ATP5B (ATP synthase subunit beta), Homo sapiens [F8W0P7]

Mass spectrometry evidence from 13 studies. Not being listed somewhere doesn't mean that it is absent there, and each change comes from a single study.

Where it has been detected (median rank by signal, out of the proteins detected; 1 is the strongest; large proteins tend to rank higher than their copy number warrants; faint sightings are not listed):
- ReN-derived astrocytes — #29 of 2300 (1 study)
- bone marrow mesenchymal stem cells — #55 of 7100 (1 study)
- brain microvascular endothelial cells — #50 of 4400 (2 studies, 48 to 53)
- osteosarcoma cells — #64 of 7100 (1 study)
- giant cell tumor of bone cells — #66 of 7000 (1 study)
- osteoblasts — #91 of 7100 (1 study)
- mitral valve — #97 of 780 (1 study)
- LM2 cells — #640 of 7400 (1 study)
- RPMI 8226 cells — #880 of 1600 (1 study)
- proximal tubular epithelial cells — #3700 of 6400 (1 study)

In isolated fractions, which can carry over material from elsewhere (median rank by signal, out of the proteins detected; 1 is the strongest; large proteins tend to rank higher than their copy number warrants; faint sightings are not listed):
- kidney organoids, cellular fraction — #15 of 4100 (1 study)
- brain microvascular endothelial cells, extracellular vesicles — #54 of 2900 (1 study)
- HCC4018 cells, culture medium — #260 of 1500 (1 study)
- NCI-H2081 cells, culture medium — #270 of 1400 (1 study)

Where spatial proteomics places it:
- mitochondrion — NCI-H1568 cells, NCI-H1975 cells, NCI-H2009 cells, NCI-H727 cells

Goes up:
- ATG12 knockout vs wild type [day-12 induced neurons derived from human H9 embryonic stem cells]: 1.3x (n=3)
- day 59 duct-like organoids vs day 13 pancreatic progenitors [pancreatic cells differentiated in vitro from human embryonic stem cell line HUES8]: 2x (n=3)